Title: Poc1, POC1 centriolar protein homolog in Drosophila melanogaster [Q9VU65]

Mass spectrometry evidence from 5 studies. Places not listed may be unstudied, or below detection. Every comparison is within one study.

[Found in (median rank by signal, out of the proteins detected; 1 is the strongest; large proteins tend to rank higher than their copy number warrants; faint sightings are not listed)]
- testis; rank 1600 of 5700 (1 study)
- S2R+ cells; rank 2100 of 4200 (1 study)

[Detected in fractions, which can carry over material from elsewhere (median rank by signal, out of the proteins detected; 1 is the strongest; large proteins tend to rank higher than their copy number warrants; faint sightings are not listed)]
- ovarian somatic cells, chromatin; rank 190 of 690 (1 study)
- L2-4 cells, chromatin; rank 940 of 3400 (1 study)

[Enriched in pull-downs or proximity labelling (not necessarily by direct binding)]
- dSTING-MiniTurbo pull-down vs EGFP control — streptavidin pull-downs of biotinylated proteins from Drosophila S2 cells — 2.3x (n=6)